Ixodes ricinus A0A090X7E6 (Putative vitellogenin-b)

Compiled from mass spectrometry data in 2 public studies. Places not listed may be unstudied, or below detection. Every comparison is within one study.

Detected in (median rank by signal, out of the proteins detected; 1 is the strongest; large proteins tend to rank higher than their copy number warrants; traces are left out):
hemocytes  #80 of 220 (1 study)
eggs  #100 of 210 (1 study)

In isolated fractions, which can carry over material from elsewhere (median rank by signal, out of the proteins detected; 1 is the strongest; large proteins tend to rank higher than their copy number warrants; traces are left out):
hemolymph plasma, blood plasma  #6 of 310 (1 study)